Protein content of mouse gastrocnemius muscle [1-221 of 1773]

Whole-tissue protein extracts of mouse gastrocnemius, a mixed but largely fast-twitch calf muscle, were analysed by label-free mass spectrometry. The mice carried a muscle-specific mutant methionyl-tRNA synthetase, which lets newly made proteins be tagged with a methionine analogue. Some legs had the sciatic nerve cut while the opposite leg stayed innervated. Samples from these different conditions are combined here to give a general picture of the muscle's protein content.

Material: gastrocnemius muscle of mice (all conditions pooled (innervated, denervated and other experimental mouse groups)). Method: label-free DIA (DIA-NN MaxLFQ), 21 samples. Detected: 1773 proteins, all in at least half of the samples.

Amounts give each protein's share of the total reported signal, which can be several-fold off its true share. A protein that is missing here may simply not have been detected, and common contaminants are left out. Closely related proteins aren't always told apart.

Actin, alpha skeletal muscle (Acta1): 8.9%; Myosin-4 (Myh4): 4.9%; Myosin light chain 1/3, skeletal muscle isoform (Myl1): 4.8%; Creatine kinase M-type (Ckm): 4.2%; Fructose-bisphosphate aldolase A (Aldoa): 3.6%; Parvalbumin alpha (Pvalb): 3.4%; Tropomyosin alpha-1 chain (Tpm1): 3.1%; Glyceraldehyde-3-phosphate dehydrogenase (Gapdh): 2.9%; Beta-enolase (Eno3): 2.2%; Triosephosphate isomerase (Tpi1): 2%; Troponin I, fast skeletal muscle (Tnni2): 2%; Glycogen phosphorylase, muscle form (Pygm): 1.9%.
Hemoglobin subunit alpha (Hba): 1.9%; Alpha-actinin-3 (Actn3): 1.8%; Myosin-8 (Myh8): 1.8%; Troponin C, skeletal muscle (Tnnc2): 1.5%; Adenylate kinase isoenzyme 1 (Ak1): 1.5%; Albumin (Alb): 1.3%; L-lactate dehydrogenase A chain (Ldha): 1.2%; Collagen alpha-2(I) chain (Col1a2): 1%; Sarcoplasmic/endoplasmic reticulum calcium ATPase 1 (Atp2a1): 1%; Phosphoglycerate mutase 2 (Pgam2): 1%; Carbonic anhydrase 3 (Ca3): 0.76%; Parkinson disease protein 7 homolog (Park7): 0.75%.
Collagen alpha-1(I) chain (Col1a1): 0.68%; ATP-dependent 6-phosphofructokinase, muscle type (Pfkm): 0.66%; Tropomyosin beta chain (Tpm2): 0.66%; Pyruvate kinase PKM (Pkm): 0.64%; Aspartate aminotransferase, cytoplasmic (Got1): 0.63%; ATP synthase F(1) complex subunit alpha, mitochondrial (Atp5f1a): 0.63%; Phosphoglucomutase-1 (Pgm1): 0.62%; Myosin-7 (Myh7): 0.58%; Myoglobin (Mb): 0.58%; Ubiquitin-ribosomal protein eS31 fusion protein (Rps27a): 0.55%; Troponin T, fast skeletal muscle (Tnnt3): 0.52%; Elongation factor 1-alpha 2 (Eef1a2): 0.48%.
Histone H4 (H4c1): 0.48%; Hemoglobin subunit beta-1 (Hbb-b1): 0.47%; Phosphoglycerate kinase 1 (Pgk1): 0.45%; Myosin-1 (Myh1): 0.44%; ATP synthase F(1) complex catalytic subunit beta, mitochondrial (Atp5f1b): 0.42%; Heat shock cognate 71 kDa protein (Hspa8): 0.41%; Myosin-binding protein C, fast-type (Mybpc2): 0.4%; Nucleoside diphosphate kinase B (Nme2): 0.4%; Myosin light chain 3 (Myl3): 0.39%; Phosphatidylethanolamine-binding protein 1 (Pebp1): 0.37%; Desmin (Des): 0.35%; Alpha-actinin-2 (Actn2): 0.34%.
Calsequestrin-1 (Casq1): 0.34%; Histone H3.3C (H3-5/H3c1/H3c2/…): 0.32%; Titin (Ttn): 0.32%; Myomesin-1 (Myom1): 0.31%; Histone H2A type 2-C (H2ac20/Hist2h2aa1): 0.29%; Creatine kinase S-type, mitochondrial (Ckmt2): 0.29%; Fatty acid-binding protein, heart (Fabp3): 0.28%; ATP synthase peripheral stalk subunit b, mitochondrial (Atp5pb): 0.27%; Glucose-6-phosphate isomerase (Gpi): 0.26%; Alpha-enolase (Eno1): 0.26%; Isocitrate dehydrogenase [NAD] subunit alpha, mitochondrial (Idh3a): 0.26%; Heat shock protein HSP 90-beta (Hsp90ab1): 0.25%.
Myozenin-1 (Myoz1): 0.25%; Cytochrome c, somatic (Cycs): 0.25%; Superoxide dismutase [Cu-Zn] (Sod1): 0.24%; Transcriptional regulator protein Pur-beta (Purb): 0.23%; Alpha-crystallin B chain (Cryab): 0.23%; ADP-ribosylation factor 1 (Arf1): 0.23%; Decorin (Dcn): 0.22%; Aldo-keto reductase family 1 member B1 (Akr1b1): 0.22%; Sarcalumenin (Srl): 0.21%; ATP synthase peripheral stalk subunit OSCP, mitochondrial (Atp5po): 0.2%; Protein NDRG2 (Ndrg2): 0.2%; Serotransferrin (Tf): 0.2%.
Tubulin beta-4B chain (Tubb4b): 0.2%; Aspartate aminotransferase, mitochondrial (Got2): 0.19%; Citrate synthase, mitochondrial (Cs): 0.18%; Non-selective voltage-gated ion channel VDAC1 (Vdac1): 0.17%; Electron transfer flavoprotein subunit beta (Etfb): 0.16%; Aconitate hydratase, mitochondrial (Aco2): 0.16%; Apolipoprotein A-I (Apoa1): 0.16%; Annexin A6 (Anxa6): 0.16%; ADP/ATP translocase 1 (Slc25a4): 0.15%; Myelin basic protein (Mbp): 0.15%; Cytochrome b-c1 complex subunit 7 (Uqcrb): 0.15%; Histone-lysine N-methyltransferase Smyd1 (Smyd1): 0.14%.
PDZ and LIM domain protein 5 (Pdlim5): 0.14%; Lactoylglutathione lyase (Glo1): 0.14%; Malate dehydrogenase, cytoplasmic (Mdh1): 0.14%; Histone H2B type 1-M (H2bc14/H2bc9/H2bc18/…): 0.14%; Dihydrolipoyl dehydrogenase, mitochondrial (Dld): 0.14%; C->U-editing enzyme APOBEC-2 (Apobec2): 0.13%; Cytochrome c1, heme protein, mitochondrial (Cyc1): 0.13%; ATP synthase F(1) complex subunit gamma, mitochondrial (Atp5f1c): 0.13%; Myosin regulatory light chain 2, ventricular/cardiac muscle isoform (Myl2): 0.13%; Eukaryotic translation initiation factor 5A-1 (Eif5a): 0.13%; Cytochrome b-c1 complex subunit 1, mitochondrial (Uqcrc1): 0.13%; Elongation factor 1-gamma (Eef1g): 0.12%.
Malate dehydrogenase, mitochondrial (Mdh2): 0.12%; Superoxide dismutase [Mn], mitochondrial (Sod2): 0.12%; 14-3-3 protein gamma (Ywhag): 0.11%; AMP deaminase 1 (Ampd1): 0.11%; Tubulin alpha-4A chain (Tuba4a): 0.11%; LIM domain-binding protein 3 (Ldb3): 0.11%; 14 kDa phosphohistidine phosphatase (Phpt1): 0.11%; Cytochrome c oxidase subunit 6C (Cox6c): 0.11%; Alpha-1-antitrypsin 1-4 (Serpina1d): 0.11%; UTP--glucose-1-phosphate uridylyltransferase (Ugp2): 0.1%; Tropomodulin-4 (Tmod4): 0.1%; Acyl carrier protein, mitochondrial (Ndufab1): 0.098%.
Glutathione S-transferase Mu 1 (Gstm1): 0.097%; S-formylglutathione hydrolase (Esd): 0.094%; Filamin-C (Flnc): 0.091%; Cytochrome c oxidase subunit 5A, mitochondrial (Cox5a): 0.09%; Glycerol-3-phosphate dehydrogenase [NAD(+)], cytoplasmic (Gpd1): 0.086%; Cytochrome c oxidase subunit 6B1 (Cox6b1): 0.086%; Four and a half LIM domains protein 1 (Fhl1): 0.083%; Calmodulin-1 (Calm1/Calm2/Calm3): 0.082%; Cytochrome c oxidase subunit 4 isoform 1, mitochondrial (Cox4i1): 0.082%; Cytochrome b-c1 complex subunit 8 (Uqcrq): 0.082%; Glycogenin-1 (Gyg1): 0.082%; Adenylosuccinate synthetase isozyme 1 (Adss1): 0.082%.
Hemopexin (Hpx): 0.081%; Fibromodulin (Fmod): 0.081%; Heat shock protein beta-6 (Hspb6): 0.081%; Myelin protein P0 (Mpz): 0.08%; Heat shock protein beta-1 (Hspb1): 0.078%; ATP synthase peripheral stalk subunit d, mitochondrial (Atp5pd): 0.077%; 14-3-3 protein epsilon (Ywhae): 0.077%; Beta-actin-like protein 2 (Actbl2): 0.076%; Kelch-like protein 41 (Klhl41): 0.076%; Cytochrome b-c1 complex subunit Rieske, mitochondrial (Uqcrfs1): 0.072%; Myosin-binding protein H (Mybph): 0.072%; Tropomyosin alpha-3 chain (Tpm3): 0.07%.
Myotilin (Myot): 0.069%; NADH dehydrogenase [ubiquinone] 1 beta subcomplex subunit 2, mitochondrial (Ndufb2): 0.069%; Ryanodine receptor 1 (Ryr1): 0.068%; Glycogen phosphorylase, brain form (Pygb): 0.068%; Transitional endoplasmic reticulum ATPase (Vcp): 0.067%; Nesprin-1 (Syne1): 0.067%, detected in 20 of 21; 10 kDa heat shock protein, mitochondrial (Hspe1): 0.065%; Caveolae-associated protein 1 (Cavin1): 0.065%; Actin, cytoplasmic 1 (Actb/Actg1): 0.065%; Pyruvate dehydrogenase E1 component subunit alpha, somatic form, mitochondrial (Pdha1): 0.063%; ATP synthase F(0) complex subunit f, mitochondrial (Atp5mf): 0.062%; Myosin-2 (Myh2): 0.062%.
Acetyl-CoA acetyltransferase, mitochondrial (Acat1): 0.06%; Long-chain specific acyl-CoA dehydrogenase, mitochondrial (Acadl): 0.06%; Proteasome subunit alpha type-1 (Psma1): 0.06%; Glutathione S-transferase P 1 (Gstp1): 0.06%; Serine/threonine-protein phosphatase 2A 65 kDa regulatory subunit A alpha isoform (Ppp2r1a): 0.059%; Cytochrome b-c1 complex subunit 2, mitochondrial (Uqcrc2): 0.058%; Acyl-CoA-binding protein (Dbi): 0.057%; Heat shock protein beta-7 (Hspb7): 0.056%; Thioredoxin-dependent peroxide reductase, mitochondrial (Prdx3): 0.056%; Macrophage migration inhibitory factor (Mif): 0.056%; Carboxylesterase 1C (Ces1c): 0.054%; Peroxiredoxin-1 (Prdx1): 0.053%.
Isocitrate dehydrogenase [NADP], mitochondrial (Idh2): 0.053%; NADH dehydrogenase [ubiquinone] 1 beta subcomplex subunit 4 (Ndufb4): 0.053%; Histone H1.0 (H1-0): 0.052%; 2-oxoglutarate dehydrogenase complex component E1 (Ogdh): 0.051%; Tubulin beta-5 chain (Tubb5): 0.051%; Adenosine 5'-monophosphoramidase HINT1 (Hint1): 0.05%; Pyruvate dehydrogenase E1 component subunit beta, mitochondrial (Pdhb): 0.048%; F-actin-capping protein subunit alpha-2 (Capza2): 0.047%; Serine protease inhibitor A3K (Serpina3k): 0.047%; Prohibitin 1 (Phb1): 0.046%; NADH dehydrogenase [ubiquinone] iron-sulfur protein 3, mitochondrial (Ndufs3): 0.046%; Succinate--CoA ligase [ADP/GDP-forming] subunit alpha, mitochondrial (Suclg1): 0.046%.
Cytochrome c oxidase subunit NDUFA4 (Ndufa4): 0.046%; Peroxiredoxin-5, mitochondrial (Prdx5): 0.046%; Elongation factor 1-alpha 1 (Eef1a1): 0.045%; NADH dehydrogenase [ubiquinone] 1 alpha subcomplex subunit 2 (Ndufa2): 0.045%; Spectrin alpha chain, non-erythrocytic 1 (Sptan1): 0.045%; PDZ and LIM domain protein 7 (Pdlim7): 0.045%; Fatty acid-binding protein, adipocyte (Fabp4): 0.044%; Small ribosomal subunit protein uS4 (Rps9): 0.044%; Fructose-1,6-bisphosphatase isozyme 2 (Fbp2): 0.044%; ATP synthase F(0) complex subunit g, mitochondrial (Atp5mg): 0.044%; Elongation factor 2 (Eef2): 0.044%; Large ribosomal subunit protein uL16 (Rpl10): 0.043%.
NADH-ubiquinone oxidoreductase 75 kDa subunit, mitochondrial (Ndufs1): 0.043%; Small ribosomal subunit protein uS10 (Rps20): 0.043%; Galectin-1 (Lgals1): 0.043%; Collagen alpha-1(VI) chain (Col6a1): 0.043%; 3-ketoacyl-CoA thiolase, mitochondrial (Acaa2): 0.043%; Plectin (Plec): 0.043%; Elongin-B (Elob): 0.043%; Reticulon-4 (Rtn4): 0.042%; Myc box-dependent-interacting protein 1 (Bin1): 0.042%; NADH dehydrogenase [ubiquinone] iron-sulfur protein 2, mitochondrial (Ndufs2): 0.04%; Dihydrolipoyllysine-residue succinyltransferase component of 2-oxoglutarate dehydrogenase complex, mitochondrial (Dlst): 0.04%; Voltage-dependent L-type calcium channel subunit alpha-1S (Cacna1s): 0.04%.
L-lactate dehydrogenase B chain (Ldhb): 0.039%; Endoplasmic reticulum chaperone BiP (Hspa5): 0.039%; Prolargin (Prelp): 0.039%; NADH dehydrogenase [ubiquinone] flavoprotein 2, mitochondrial (Ndufv2): 0.039%; Carboxymethylenebutenolidase homolog (Cmbl): 0.038%; Protein TOPAZ1 (Topaz1): 0.038%, detected in 16 of 21; Glyceraldehyde-3-phosphate dehydrogenase, testis-specific (Gapdhs): 0.038%, detected in 19 of 21; Cofilin-2 (Cfl2): 0.038%; Prelamin-A/C (Lmna): 0.037%; Mitochondrial 2-oxoglutarate/malate carrier protein (Slc25a11): 0.037%; Voltage-dependent calcium channel subunit alpha-2/delta-1 (Cacna2d1): 0.036%; Peptidyl-prolyl cis-trans isomerase FKBP1A (Fkbp1a): 0.035%.
Solute carrier family 25 member 3 (Slc25a3): 0.035%; Transcriptional activator protein Pur-alpha (Pura): 0.035%; 26S proteasome non-ATPase regulatory subunit 11 (Psmd11): 0.035%; Transthyretin (Ttr): 0.034%; SH3 domain-binding glutamic acid-rich protein (Sh3bgr): 0.034%; Gamma-enolase (Eno2): 0.033%, detected in 20 of 21; Succinate--CoA ligase [ADP-forming] subunit beta, mitochondrial (Sucla2): 0.033%; Trifunctional enzyme subunit beta, mitochondrial (Hadhb): 0.033%; NADH dehydrogenase [ubiquinone] 1 subunit C2 (Ndufc2): 0.033%; Tripartite motif-containing protein 72 (Trim72): 0.033%; MICOS complex subunit Mic19 (Chchd3): 0.032%; Cytochrome c oxidase subunit 7A1, mitochondrial (Cox7a1): 0.032%.
Succinate dehydrogenase [ubiquinone] flavoprotein subunit, mitochondrial (Sdha): 0.032%; Ubiquinone biosynthesis protein COQ9, mitochondrial (Coq9): 0.032%; Small ribosomal subunit protein uS3 (Rps3): 0.031%; Protein NipSnap homolog 2 (Nipsnap2): 0.031%; Radixin (Rdx): 0.031%.

Contractile and glycolytic proteins of fast fibres lead the list, including skeletal actin, the type 2B myosin Myh4, parvalbumin, alpha-actinin-3 and fast troponin I, along with creatine kinase and aldolase. Haemoglobin and albumin come from blood retained in the tissue, and type I collagen from connective tissue. Slow myosin (Myh7), myoglobin and ATP synthase subunits rank lower, in line with a muscle dominated by glycolytic fibres. Innervated and denervated samples are opposite legs of the same mice, so the samples come from fewer animals than their number.